Protein abundance in leaves of unstressed Carrizo citrange (Citrus sinensis × Poncirus trifoliata) (1 to 336 of 1345)

Carrizo citrange is a hybrid citrus rootstock valued for vigour and tolerance of high temperature. Fully expanded leaves were taken from well-watered plants grown under control conditions and served as the baseline for a set of drought, heat and high-light experiments. Proteins were identified against the sweet orange protein database, so some hybrid-specific variants may be assigned to their closest orange homologue.

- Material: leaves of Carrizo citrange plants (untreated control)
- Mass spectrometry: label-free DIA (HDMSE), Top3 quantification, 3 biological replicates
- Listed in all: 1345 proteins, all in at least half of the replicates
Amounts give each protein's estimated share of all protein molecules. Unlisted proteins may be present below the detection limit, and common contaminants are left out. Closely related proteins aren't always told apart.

| rank | id | description | abundance (%) |
| --- | --- | --- | --- |
| 1 | rbcL | Ribulose bisphosphate carboxylase large chain | 2 |
| 2 | XP_006467509.1 | Chlorophyll a-b binding protein of lhcii type 1 | 1.2 |
| 3 | XP_006482254.1 | Ribulose bisphosphate carboxylase small chain, chloroplastic-like | 1.2 |
| 4 | XP_006470326.1 | Carbonic anhydrase 2-like isoform x1 | 1.1 |
| 5 | XP_006486397.1 | Ribulose bisphosphate carboxylase/oxygenase activase 1, chloroplastic isoform x1 | 1 |
| 6 | XP_006466690.1 | Oxygen-evolving enhancer protein 1, chloroplastic | 0.92 |
| 7 | NP_001275862.1 | Psi reaction center subunit ii | 0.7 |
| 8 | atpB | ATP synthase subunit beta, chloroplastic | 0.67 |
| 9 | XP_006485001.1 | Oxygen-evolving enhancer protein 2, chloroplastic | 0.67 |
| 10 | XP_006490118.1 | Heat shock 22 kda protein, mitochondrial | 0.64 |
| 11 | XP_006473790.1 | Catalase-like isoform x2 | 0.63 |
| 12 | XP_006477858.1 | 21 kda seed protein-like | 0.62 |
| 13 | XP_006493789.1 | Phosphoglycerate kinase, chloroplastic | 0.61 |
| 14 | XP_006467954.1 | Oxygen-evolving enhancer protein 3-2, chloroplastic | 0.59 |
| 15 | XP_006469510.1 | Chlorophyll a-b binding protein 151, chloroplastic | 0.58 |
| 16 | XP_006466953.1 | Ferredoxin--nadp reductase, leaf-type isozyme, chloroplastic | 0.58 |
| 17 | XP_006471243.2 | Chlorophyll a-b binding protein 8, chloroplastic | 0.56 |
| 18 | NP_001275778.1 | Psi reaction center subunit iii | 0.55 |
| 19 | XP_006484100.1 | Chlorophyll a-b binding protein, chloroplastic | 0.54 |
| 20 | XP_006487372.1 | Fructose-bisphosphate aldolase 1, chloroplastic | 0.53 |
| 21 | XP_006475931.1 | Glycine dehydrogenase (decarboxylating), mitochondrial | 0.53 |
| 22 | NP_001275788.1 | Psi reaction center subunit ii | 0.52 |
| 23 | XP_006464671.1 | Chlorophyll a-b binding protein 13, chloroplastic | 0.52 |
| 24 | psbB | Photosystem II CP47 reaction center protein | 0.51 |
| 25 | atpA | ATP synthase subunit alpha, chloroplastic | 0.51 |
| 26 | XP_006480857.1 | Ribulose bisphosphate carboxylase/oxygenase activase 2, chloroplastic | 0.51 |
| 27 | XP_006495232.1 | Lectin | 0.51 |
| 28 | XP_006478298.1 | Chlorophyll a-b binding protein cp26, chloroplastic | 0.51 |
| 29 | XP_006481573.1 | 2-cys peroxiredoxin bas1, chloroplastic | 0.5 |
| 30 | XP_006494019.1 | Chlorophyll a-b binding protein cp24 10a, chloroplastic | 0.49 |
| 31 | XP_006481019.1 | Chlorophyll a-b binding protein cp29.1, chloroplastic | 0.48 |
| 32 | XP_006473794.1 | Catalase isozyme 1 isoform x2 | 0.46 |
| 33 | XP_006489239.1 | Glutamine synthetase leaf isozyme, chloroplastic | 0.46 |
| 34 | psaC | Photosystem I iron-sulfur center | 0.45 |
| 35 | XP_006477738.1 | Epidermis-specific secreted glycoprotein ep1-like | 0.44 |
| 36 | XP_006466405.1 | Probable xyloglucan endotransglucosylase/hydrolase protein 6 | 0.43 |
| 37 | XP_006492678.1 | Peroxidase a2 | 0.43 |
| 38 | XP_006476755.1 | Aldehyde dehydrogenase family 2 member b4, mitochondrial | 0.43 |
| 39 | XP_006472781.1 | Photosystem ii 22 kda protein, chloroplastic | 0.42 |
| 40 | psaB | Photosystem I P700 chlorophyll a apoprotein A2 | 0.42 |
| 41 | psbC | Photosystem II CP43 reaction center protein | 0.41 |
| 42 | XP_006468800.1 | Atp synthase subunit beta, mitochondrial | 0.41 |
| 43 | XP_006480754.1 | Histone h2b.4 | 0.39 |
| 44 | XP_006465750.1 | Aspartyl protease aed3 | 0.39 |
| 45 | XP_006478544.1 | 2-alkenal reductase (nadp(+)-dependent) | 0.38 |
| 46 | XP_006468422.1 | Photosystem i reaction center subunit iii, chloroplastic | 0.37 |
| 47 | NP_001276071.1 | Uncharacterized protein loc102623101 | 0.36 |
| 48 | XP_006490909.1 | Transketolase, chloroplastic | 0.35 |
| 49 | PECS-1.1 | Pectinesterase 1 | 0.35 |
| 50 | XP_015387348.1 | Uncharacterized protein loc107177670 | 0.35 |
| 51 | psaA | Photosystem I P700 chlorophyll a apoprotein A1 | 0.34 |
| 52 | XP_006487839.1 | Putative phosphatidylglycerol/phosphatidylinositol transfer protein ddb_g0282179 | 0.34 |
| 53 | XP_006485676.1 | Malate dehydrogenase, mitochondrial | 0.34 |
| 54 | XP_006476982.1 | Glyceraldehyde-3-phosphate dehydrogenase gapc1, cytosolic isoform x1 | 0.34 |
| 55 | XP_006481883.1 | Fructose-bisphosphate aldolase 6, cytosolic | 0.33 |
| 56 | XP_024953162.1 | 36.4 kda proline-rich protein | 0.33 |
| 57 | XP_006477737.1 | Epidermis-specific secreted glycoprotein ep1-like | 0.33 |
| 58 | psbE | Cytochrome b559 subunit alpha | 0.33 |
| 59 | XP_006466351.1 | Serine hydroxymethyltransferase, mitochondrial-like | 0.33 |
| 60 | XP_006471012.1 | ferredoxin | 0.32 |
| 61 | XP_006477967.1 | (s)-2-hydroxy-acid oxidase glo1 | 0.32 |
| 62 | XP_006488195.1 | L-ascorbate peroxidase, cytosolic isoform x2 | 0.32 |
| 63 | XP_006486329.1 | Chlorophyll a-b binding protein cp29.3, chloroplastic | 0.32 |
| 64 | psbA | Photosystem II protein D1 | 0.31 |
| 65 | XP_006468948.1 | Glyceraldehyde-3-phosphate dehydrogenase a, chloroplastic | 0.31 |
| 66 | XP_006481103.1 | Ferritin-3, chloroplastic | 0.31 |
| 67 | XP_006468488.1 | chaperonin 60 subunit alpha 2, chloroplastic | 0.3 |
| 68 | XP_006485430.1 | Glycine cleavage system h protein, mitochondrial | 0.29 |
| 69 | XP_006489313.1 | Basic 7s globulin-like | 0.29 |
| 70 | XP_006483380.1 | Atp synthase subunit b', chloroplastic | 0.28 |
| 71 | XP_006477999.1 | Photosystem ii 10 kda polypeptide, chloroplastic | 0.28 |
| 72 | XP_006483938.1 | Glutamate--glyoxylate aminotransferase 2 | 0.28 |
| 73 | XP_006474179.1 | Histone h4 | 0.28 |
| 74 | XP_006467413.1 | Aminomethyltransferase, mitochondrial | 0.28 |
| 75 | XP_006470778.1 | Cinnamoyl-coa reductase 2 isoform x1 | 0.27 |
| 76 | XP_024957806.1 | Uncharacterized protein at4g06744-like, partial | 0.27 |
| 77 | petA | Cytochrome f | 0.27 |
| 78 | XP_006486019.1 | Glutathione s-transferase dhar2-like | 0.26 |
| 79 | XP_006489733.1 | Malate dehydrogenase | 0.26 |
| 80 | XP_015387775.1 | Superoxide dismutase fe, chloroplastic-like isoform x3 | 0.25 |
| 81 | XP_006469658.1 | Uncharacterized protein loc102627224 | 0.25 |
| 82 | XP_006470731.1 | Serine--glyoxylate aminotransferase | 0.25 |
| 83 | XP_006479722.1 | Chloroplast stem-loop binding protein of 41 kda a, chloroplastic | 0.25 |
| 84 | XP_006488147.1 | Elongation factor 1-alpha | 0.24 |
| 85 | XP_006471453.1 | Phosphoribulokinase, chloroplastic | 0.24 |
| 86 | XP_006481575.1 | Probable aspartyl protease at4g16563 | 0.24 |
| 87 | XP_006486375.1 | Sedoheptulose-1,7-bisphosphatase, chloroplastic | 0.24 |
| 88 | XP_006486727.1 | Glycerate dehydrogenase | 0.23 |
| 89 | XP_006472557.1 | Thylakoid lumenal 29 kda protein, chloroplastic isoform x1 | 0.23 |
| 90 | XP_024952886.1 | L-ascorbate oxidase homolog | 0.23 |
| 91 | XP_006492674.1 | Peroxidase e5-like | 0.23 |
| 92 | XP_006488297.1 | Heat shock cognate 70 kda protein 2-like | 0.22 |
| 93 | NP_001275826.1 | Cysteine protease cp precursor | 0.22 |
| 94 | XP_006473275.1 | Cysteine proteinase rd21a | 0.22 |
| 95 | XP_006464566.1 | Actin-7 | 0.22 |
| 96 | XP_006488334.1 | Triosephosphate isomerase, cytosolic | 0.22 |
| 97 | XP_006492541.1 | Adenosylhomocysteinase | 0.22 |
| 98 | XP_006482556.1 | Aldose 1-epimerase-like | 0.22 |
| 99 | XP_006466288.1 | Peroxidase 4-like | 0.22 |
| 100 | NP_001275806.1 | Dehydrin | 0.21 |
| 101 | XP_006464776.1 | Early nodulin-like protein 2 | 0.21 |
| 102 | XP_006466277.1 | Histone h3.2 | 0.21 |
| 103 | XP_006482889.1 | Adp,atp carrier protein 1, mitochondrial | 0.21 |
| 104 | NP_001275844.1 | Hsp90 protein | 0.2 |
| 105 | XP_024957586.1 | Epidermis-specific secreted glycoprotein ep1-like | 0.2 |
| 106 | XP_006485306.1 | Malate dehydrogenase nadp, chloroplastic | 0.2 |
| 107 | XP_006483511.1 | Aspartyl protease family protein at5g10770 | 0.2 |
| 108 | XP_006471634.1 | Pectin acetylesterase 8 | 0.2 |
| 109 | XP_006485870.1 | Chlorophyll a-b binding protein 6, chloroplastic | 0.2 |
| 110 | XP_006489008.1 | Major allergen pru ar 1 | 0.2 |
| 111 | XP_024950220.1 | Uncharacterized protein loc112497039 | 0.2 |
| 112 | XP_006472402.1 | Serine hydroxymethyltransferase 2, mitochondrial-like | 0.2 |
| 113 | XP_006484460.1 | Alpha-xylosidase 1 | 0.19 |
| 114 | XP_006468677.1 | Alpha-galactosidase 1-like isoform x1 | 0.19 |
| 115 | XP_006481907.1 | Enolase | 0.19 |
| 116 | XP_006478102.1 | Glutamate decarboxylase 5-like | 0.19 |
| 117 | XP_006483898.1 | Ubiquitin-40s ribosomal protein s27a | 0.19 |
| 118 | XP_006475379.1 | 60s ribosomal protein l28-1 | 0.19 |
| 119 | XP_006485768.1 | Protein aspartic protease in guard cell 1 | 0.19 |
| 120 | XP_006488950.1 | Rubisco large subunit-binding protein subunit beta, chloroplastic | 0.19 |
| 121 | XP_006469215.1 | Pectinesterase | 0.19 |
| 122 | XP_024957214.1 | Heat shock 70 kda protein 18-like | 0.18 |
| 123 | NP_001306991.1 | Glucan endo-1,3-beta-glucosidase-like precursor | 0.18 |
| 124 | XP_006472800.1 | Probable l-ascorbate peroxidase 6, chloroplastic/mitochondrial isoform x1 | 0.18 |
| 125 | XP_006472242.1 | Chloroplast stem-loop binding protein of 41 kda b, chloroplastic isoform x1 | 0.18 |
| 126 | XP_006474598.1 | Peroxiredoxin q, chloroplastic | 0.18 |
| 127 | XP_006472631.1 | Probable beta-d-xylosidase 7 | 0.18 |
| 128 | XP_006495151.1 | 40s ribosomal protein s20-2 | 0.18 |
| 129 | XP_006482271.1 | 14-3-3-like protein a | 0.18 |
| 130 | NP_001275854.1 | Glucose-1-phosphate adenylyltransferase small subunit 2, chloroplastic-like | 0.18 |
| 131 | XP_006480841.1 | Uncharacterized protein at5g02240-like | 0.18 |
| 132 | XP_006474693.1 | 20 kda chaperonin, chloroplastic | 0.17 |
| 133 | XP_006473789.1 | catalase-like isoform X1 | 0.17 |
| 134 | XP_006479912.1 | Bifunctional protein fold 2 | 0.17 |
| 135 | XP_006486064.1 | 40s ribosomal protein s15a-1 | 0.17 |
| 136 | XP_006477857.1 | 21 kda seed protein-like | 0.17 |
| 137 | XP_024948924.1 | Heat shock 70 kda protein 6, chloroplastic | 0.17 |
| 138 | XP_006486696.1 | V-type proton atpase subunit b 2 | 0.17 |
| 139 | XP_006476057.1 | Probable lactoylglutathione lyase, chloroplastic isoform x2 | 0.17 |
| 140 | NP_001275838.1 | Glutamate decarboxylase-like | 0.17 |
| 141 | XP_006484735.1 | Aspartic proteinase cdr1-like | 0.17 |
| 142 | XP_006475296.1 | Histone h2a.6 | 0.17 |
| 143 | XP_006481908.1 | Peroxiredoxin-2e, chloroplastic | 0.17 |
| 144 | NP_001306999.1 | Endochitinase-like precursor | 0.16 |
| 145 | XP_006475558.1 | Nadp-dependent malic enzyme | 0.16 |
| 146 | XP_006488418.1 | Universal stress protein phos32-like | 0.16 |
| 147 | XP_006477736.1 | Epidermis-specific secreted glycoprotein ep1-like | 0.16 |
| 148 | XP_006464998.1 | Photosystem i reaction center subunit n, chloroplastic | 0.16 |
| 149 | XP_006469685.1 | Aconitate hydratase, cytoplasmic isoform x1 | 0.16 |
| 150 | XP_015388153.1 | Heat shock cognate 70 kda protein 2 | 0.16 |
| 151 | XP_006479908.1 | Glutathione s-transferase f6 | 0.16 |
| 152 | XP_006476894.1 | Elongation factor tu, chloroplastic | 0.16 |
| 153 | XP_006476920.1 | 28 kda ribonucleoprotein, chloroplastic-like | 0.16 |
| 154 | XP_006473831.1 | Glyceraldehyde-3-phosphate dehydrogenase gapb, chloroplastic | 0.16 |
| 155 | XP_024958394.1 | Sorbitol dehydrogenase-like isoform x1 | 0.16 |
| 156 | XP_015384237.2 | Low quality protein, uncharacterized protein loc102630734 | 0.15 |
| 157 | NP_001276072.1 | Uncharacterized protein loc102629088 | 0.15 |
| 158 | XP_006493248.1 | Glutamate-1-semialdehyde 2,1-aminomutase 2, chloroplastic | 0.15 |
| 159 | XP_006492632.1 | Protein exordium-like 2 | 0.15 |
| 160 | rps19 | Small ribosomal subunit protein uS19c | 0.15 |
| 161 | XP_024958163.1 | Protein plastid transcriptionally active 16, chloroplastic | 0.15 |
| 162 | XP_006478090.1 | Caffeic acid 3-o-methyltransferase | 0.15 |
| 163 | XP_006483850.1 | 2-methylene-furan-3-one reductase-like | 0.15 |
| 164 | XP_006469550.1 | fasciclin-like arabinogalactan protein 7 | 0.15 |
| 165 | XP_006484168.1 | Photosynthetic ndh subunit of lumenal location 5, chloroplastic | 0.14 |
| 166 | XP_006492777.1 | Beta-hexosaminidase 2-like | 0.14 |
| 167 | XP_006472186.1 | Calreticulin | 0.14 |
| 168 | XP_006487404.1 | Triosephosphate isomerase, chloroplastic | 0.14 |
| 169 | XP_006480579.1 | 60s ribosomal protein l4 | 0.14 |
| 170 | XP_006466353.2 | Probable cytosolic oligopeptidase a | 0.14 |
| 171 | XP_006466265.1 | Histone h3.3 | 0.14 |
| 172 | XP_006488782.1 | Dihydrolipoyl dehydrogenase 1, mitochondrial isoform x1 | 0.14 |
| 173 | XP_006480001.1 | Pectinesterase-like | 0.14 |
| 174 | XP_006481368.1 | Gamma aminobutyrate transaminase 3, chloroplastic | 0.14 |
| 175 | XP_006476337.1 | Luminal-binding protein 5 | 0.14 |
| 176 | XP_024957904.1 | Nucleoside diphosphate kinase 1-like | 0.14 |
| 177 | XP_006485903.1 | Elongation factor 1-alpha | 0.14 |
| 178 | XP_006482131.1 | Glutathione s-transferase dhar3, chloroplastic | 0.14 |
| 179 | XP_006488948.1 | Protein met1, chloroplastic | 0.14 |
| 180 | XP_006473976.1 | Nadp-dependent glyceraldehyde-3-phosphate dehydrogenase | 0.13 |
| 181 | XP_024952107.1 | Probable ribose-5-phosphate isomerase 3, chloroplastic | 0.13 |
| 182 | XP_006467433.1 | Atp synthase gamma chain, chloroplastic | 0.13 |
| 183 | XP_006473673.1 | Endoplasmin homolog | 0.13 |
| 184 | XP_006493389.1 | Heat shock 70 kda protein 5-like | 0.13 |
| 185 | XP_006481102.1 | 40s ribosomal protein s4-2 | 0.13 |
| 186 | XP_006467622.1 | 60s ribosomal protein l11 | 0.13 |
| 187 | XP_006486803.1 | Malate dehydrogenase, glyoxysomal isoform x1 | 0.13 |
| 188 | XP_006479148.1 | 5-methyltetrahydropteroyltriglutamate--homocysteine methyltransferase 1 | 0.13 |
| 189 | XP_006479455.1 | 60s ribosomal protein l23 | 0.13 |
| 190 | XP_006469814.1 | Cytochrome b6-f complex iron-sulfur subunit, chloroplastic | 0.13 |
| 191 | XP_006474808.1 | Fructose-bisphosphate aldolase, cytoplasmic isozyme 1 | 0.13 |
| 192 | XP_006474000.1 | Leucine aminopeptidase 1-like | 0.13 |
| 193 | XP_006487560.1 | Uncharacterized protein loc102622193 | 0.13 |
| 194 | XP_006477480.1 | Ribulose-phosphate 3-epimerase, chloroplastic isoform x1 | 0.13 |
| 195 | petB | Cytochrome b6 | 0.13 |
| 196 | XP_006470350.1 | Peptidyl-prolyl cis-trans isomerase cyp38, chloroplastic isoform x1 | 0.13 |
| 197 | XP_006486178.1 | Superoxide dismutase mn, mitochondrial | 0.13 |
| 198 | XP_006486350.1 | 60s acidic ribosomal protein p0 | 0.13 |
| 199 | XP_006468980.1 | Atp-dependent zinc metalloprotease ftsh 2, chloroplastic isoform x1 | 0.13 |
| 200 | XP_006483797.1 | Mlp-like protein 423 | 0.13 |
| 201 | XP_006474559.1 | Pectinesterase | 0.12 |
| 202 | XP_006478980.1 | Gdsl esterase/lipase at5g33370-like | 0.12 |
| 203 | XP_006490737.1 | Guanine nucleotide-binding protein subunit beta-like protein | 0.12 |
| 204 | XP_006481549.1 | 40s ribosomal protein s17 | 0.12 |
| 205 | XP_006483438.1 | Aspartate aminotransferase, chloroplastic isoform x2 | 0.12 |
| 206 | XP_006483413.1 | 40s ribosomal protein s11 | 0.12 |
| 207 | XP_006486797.1 | Soluble inorganic pyrophosphatase 6, chloroplastic | 0.12 |
| 208 | XP_006492675.1 | Peroxidase a2 | 0.12 |
| 209 | XP_006475356.1 | Mitochondrial-processing peptidase subunit alpha-like | 0.12 |
| 210 | XP_006481820.1 | Monodehydroascorbate reductase, seedling isozyme-like | 0.12 |
| 211 | XP_006493790.1 | Phosphoglycerate kinase, cytosolic | 0.12 |
| 212 | XP_006474761.1 | Photosystem i reaction center subunit v, chloroplastic | 0.12 |
| 213 | XP_006477466.1 | Chlorophyll a-b binding protein p4, chloroplastic | 0.12 |
| 214 | XP_006468930.1 | 40s ribosomal protein s27-2 | 0.12 |
| 215 | XP_006478132.1 | 21 kda seed protein-like | 0.12 |
| 216 | XP_006492539.1 | Serine hydroxymethyltransferase 4 | 0.12 |
| 217 | XP_006465399.1 | Probable histone h2a variant 3 isoform x1 | 0.12 |
| 218 | XP_006470346.1 | Formate dehydrogenase, mitochondrial | 0.12 |
| 219 | XP_006492679.1 | Formate--tetrahydrofolate ligase | 0.11 |
| 220 | XP_006465827.1 | 40s ribosomal protein sa-2 isoform x2 | 0.11 |
| 221 | XP_006478015.1 | Probable glutathione s-transferase | 0.11 |
| 222 | XP_006479124.1 | Tubulin alpha-3 chain-like | 0.11 |
| 223 | XP_006475251.1 | Probable nad(p)h dehydrogenase (quinone) fqr1-like 1 | 0.11 |
| 224 | XP_006494085.1 | Ferredoxin-dependent glutamate synthase, chloroplastic isoform x1 | 0.11 |
| 225 | XP_015384070.1 | Esterase-like | 0.11 |
| 226 | XP_006478599.1 | Membrane-associated 30 kda protein, chloroplastic | 0.11 |
| 227 | XP_006469451.1 | Fasciclin-like arabinogalactan protein 2 | 0.11 |
| 228 | XP_006488022.1 | S-adenosylmethionine synthase 3 | 0.11 |
| 229 | XP_006482926.1 | 50s ribosomal protein l1, chloroplastic | 0.11 |
| 230 | XP_006480932.1 | Fructose-1,6-bisphosphatase, chloroplastic | 0.11 |
| 231 | XP_006490495.1 | Elongation factor 2 | 0.11 |
| 232 | XP_006474892.1 | Fasciclin-like arabinogalactan protein 1 | 0.11 |
| 233 | XP_015383199.1 | Calmodulin-related protein-like | 0.11 |
| 234 | XP_006475658.1 | Peroxiredoxin-2 | 0.11 |
| 235 | NP_001306992.1 | Protein trichome birefringence-like 38 precursor | 0.11 |
| 236 | XP_006489249.1 | Endo-1,3,1,4-beta-d-glucanase-like | 0.11 |
| 237 | XP_006466932.1 | 60s ribosomal protein l8-1 | 0.11 |
| 238 | XP_006488872.3 | Low quality protein, beta-d-xylosidase 1 | 0.11 |
| 239 | XP_006488046.1 | Rubisco large subunit-binding protein subunit alpha | 0.11 |
| 240 | XP_006494223.1 | Elongation factor 1-gamma 3-like | 0.11 |
| 241 | XP_006489690.2 | Plastid-lipid-associated protein 6, chloroplastic | 0.11 |
| 242 | XP_006492082.1 | Uncharacterized protein loc102621535 | 0.11 |
| 243 | XP_006492909.1 | Proteasome subunit alpha type-4 | 0.11 |
| 244 | XP_006487803.1 | Uncharacterized protein loc102614874 | 0.11 |
| 245 | XP_006486262.1 | Ferritin-3, chloroplastic | 0.11 |
| 246 | XP_006475782.1 | Gtp-binding nuclear protein ran1b | 0.1 |
| 247 | XP_006465144.1 | V-type proton atpase catalytic subunit a | 0.1 |
| 248 | XP_006482536.1 | Mitochondrial outer membrane protein porin of 34 kda | 0.1 |
| 249 | XP_006488144.1 | Proteasome subunit beta type-4 | 0.1 |
| 250 | XP_006476979.1 | Nucleoside diphosphate kinase ii, chloroplastic | 0.1 |
| 251 | XP_006486126.1 | Hydroxyacylglutathione hydrolase cytoplasmic | 0.1 |
| 252 | XP_006467420.1 | Lactoylglutathione lyase glx1-like | 0.1 |
| 253 | XP_006481743.1 | 40s ribosomal protein s14-3 | 0.1 |
| 254 | XP_015388835.1 | Histone h2a | 0.1 |
| 255 | XP_006465710.1 | Acid phosphatase 1 | 0.1 |
| 256 | XP_006492335.1 | calvin cycle protein CP12-2, chloroplastic | 0.1 |
| 257 | XP_006473758.1 | Atp-dependent zinc metalloprotease ftsh, chloroplastic | 0.1 |
| 258 | XP_006471422.1 | Protein in2-1 homolog b-like | 0.1 |
| 259 | XP_006486456.1 | 60s ribosomal protein l35a-1 | 0.1 |
| 260 | XP_006472126.1 | Probable mediator of rna polymerase ii transcription subunit 37b | 0.1 |
| 261 | XP_006472078.1 | Luminal-binding protein 5 isoform x1 | 0.1 |
| 262 | XP_006492781.1 | Cysteine synthase-like | 0.1 |
| 263 | XP_006475932.1 | Seed lectin-like | 0.1 |
| 264 | XP_006481963.1 | Utp--glucose-1-phosphate uridylyltransferase | 0.1 |
| 265 | XP_006467367.2 | Plastid-lipid-associated protein, chloroplastic | 0.1 |
| 266 | XP_006473709.1 | Uncharacterized protein loc102618693 | 0.1 |
| 267 | XP_006479489.1 | Succinate--coa ligase adp-forming subunit beta, mitochondrial | 0.099 |
| 268 | XP_006473721.1 | Thioredoxin-like protein cdsp32, chloroplastic | 0.099 |
| 269 | XP_006474966.1 | Glycerophosphodiester phosphodiesterase gdpdl3 | 0.098 |
| 270 | XP_006490927.1 | Proteasome subunit beta type-1 | 0.097 |
| 271 | XP_006472074.1 | Probable histone h2a.5 | 0.097 |
| 272 | XP_006490305.1 | Sorbitol dehydrogenase isoform x4 | 0.097 |
| 273 | rpl16 | Large ribosomal subunit protein uL16c | 0.097 |
| 274 | XP_006491459.2 | Fasciclin-like arabinogalactan protein 10 | 0.097 |
| 275 | XP_015387663.1 | Auxin-induced in root cultures protein 12 | 0.096 |
| 276 | XP_006471673.1 | Gdp-mannose 3,5-epimerase 1 | 0.096 |
| 277 | XP_006482731.1 | 40s ribosomal protein s19-3 | 0.095 |
| 278 | XP_006484981.1 | Glutathione s-transferase f9-like | 0.095 |
| 279 | XP_006479713.1 | Ribosome-recycling factor, chloroplastic | 0.095 |
| 280 | XP_006476598.1 | Probable phospholipid hydroperoxide glutathione peroxidase | 0.095 |
| 281 | XP_006486779.1 | Heat shock 70 kda protein, mitochondrial | 0.094 |
| 282 | XP_006490595.1 | Hevamine-a | 0.093 |
| 283 | XP_006491433.1 | Cathepsin b-like protease 2 isoform x1 | 0.093 |
| 284 | XP_024952331.1 | Low quality protein, uncharacterized protein loc102608211 | 0.092 |
| 285 | XP_006478245.1 | Malate dehydrogenase, glyoxysomal-like | 0.092 |
| 286 | XP_006472582.1 | Protein exordium-like | 0.092 |
| 287 | XP_006470501.1 | Elongation factor 1-beta 2 | 0.092 |
| 288 | XP_006479578.1 | 40s ribosomal protein s15-4 | 0.092 |
| 289 | XP_006464218.1 | Plat domain-containing protein 3-like | 0.092 |
| 290 | XP_006493306.1 | Probable pectinesterase/pectinesterase inhibitor 61 | 0.092 |
| 291 | atpF | ATP synthase subunit b, chloroplastic | 0.091 |
| 292 | XP_006485647.1 | Adenosine kinase 2 | 0.09 |
| 293 | XP_006485457.1 | Protein strictosidine synthase-like 4-like | 0.09 |
| 294 | XP_006465620.1 | Photosystem i reaction center subunit vi-2, chloroplastic | 0.089 |
| 295 | YP_740517.1 | Ribosomal protein l2 (chloroplast) | 0.089 |
| 296 | XP_006488293.1 | Osmotin-like protein | 0.089 |
| 297 | XP_006484760.1 | 50s ribosomal protein l3, chloroplastic | 0.089 |
| 298 | XP_006468899.1 | Cytochrome b-c1 complex subunit rieske-4, mitochondrial-like | 0.088 |
| 299 | XP_006481460.1 | 60s ribosomal protein l12 | 0.088 |
| 300 | XP_006492396.1 | S-adenosylmethionine synthase 1 | 0.086 |
| 301 | XP_006477247.1 | Monocopper oxidase-like protein sku5 isoform x1 | 0.086 |
| 302 | XP_006473573.1 | Beta-galactosidase 5 isoform x2 | 0.086 |
| 303 | XP_006487218.1 | 40s ribosomal protein s25-2 | 0.086 |
| 304 | XP_006491285.1 | Aspartyl protease family protein 2 | 0.086 |
| 305 | XP_006483462.1 | Nadp-dependent glyceraldehyde-3-phosphate dehydrogenase | 0.085 |
| 306 | XP_006466433.1 | 60s ribosomal protein l26-1 | 0.085 |
| 307 | XP_006492570.1 | Stromal 70 kda heat shock-related protein, chloroplastic | 0.085 |
| 308 | XP_006471203.1 | Cysteine proteinase inhibitor 5-like | 0.085 |
| 309 | YP_740522.1 | Ribosomal protein s7 (chloroplast) | 0.085 |
| 310 | XP_006485108.1 | Atp-dependent clp protease atp-binding subunit clpa homolog cd4b, chloroplastic | 0.084 |
| 311 | XP_006492150.1 | Chaperonin cpn60-2, mitochondrial | 0.084 |
| 312 | XP_006485837.1 | Caffeic acid 3-o-methyltransferase-like | 0.084 |
| 313 | XP_006478052.1 | Elongation factor 2-like | 0.084 |
| 314 | XP_024955155.1 | Protein hothead-like isoform x5 | 0.084 |
| 315 | XP_006471887.1 | Upf0603 protein at1g54780, chloroplastic isoform x1 | 0.084 |
| 316 | XP_006492224.1 | Serine carboxypeptidase-like 20 | 0.084 |
| 317 | XP_024949407.1 | 60s ribosomal protein l30 | 0.083 |
| 318 | XP_006489307.1 | basic 7S globulin-like | 0.083 |
| 319 | XP_006468269.1 | photosystem I reaction center subunit psaK, chloroplastic | 0.083 |
| 320 | XP_006484037.1 | Glyceraldehyde-3-phosphate dehydrogenase gapc1, cytosolic | 0.083 |
| 321 | XP_015384179.1 | Thioredoxin m-type, chloroplastic-like | 0.082 |
| 322 | XP_006464390.2 | 60s ribosomal protein l37a | 0.082 |
| 323 | XP_006490742.1 | Beta-glucosidase 44-like | 0.082 |
| 324 | XP_006471725.1 | Dna damage-repair/toleration protein drt102 | 0.082 |
| 325 | XP_006489799.1 | 3-ketoacyl-coa thiolase 2, peroxisomal | 0.081 |
| 326 | XP_006492904.1 | Oxygen-dependent coproporphyrinogen-iii oxidase, chloroplastic isoform x2 | 0.081 |
| 327 | XP_006484736.1 | Aspartic proteinase cdr1-like | 0.081 |
| 328 | XP_006491065.1 | Remorin isoform x1 | 0.081 |
| 329 | XP_006472797.1 | Protein disulfide-isomerase | 0.08 |
| 330 | XP_006481358.1 | 60s ribosomal protein l27 | 0.08 |
| 331 | XP_006470187.1 | Uncharacterized protein loc102627328 | 0.08 |
| 332 | XP_006490820.1 | 40s ribosomal protein s3-3 | 0.08 |
| 333 | XP_006475680.1 | Probable lactoylglutathione lyase, chloroplastic | 0.079 |
| 334 | XP_006479844.1 | Peroxidase 3 | 0.079 |
| 335 | XP_006473109.1 | 40s ribosomal protein s18 | 0.079 |
| 336 | XP_006486128.1 | 60s ribosomal protein l10 | 0.079 |

Rubisco large and small subunits, Rubisco activase, light-harvesting chlorophyll a/b-binding proteins and the oxygen-evolving complex rank highest, as expected for photosynthetic leaf tissue. Photorespiratory glycine dehydrogenase and catalase also rank high, consistent with active photorespiration in C3 leaves.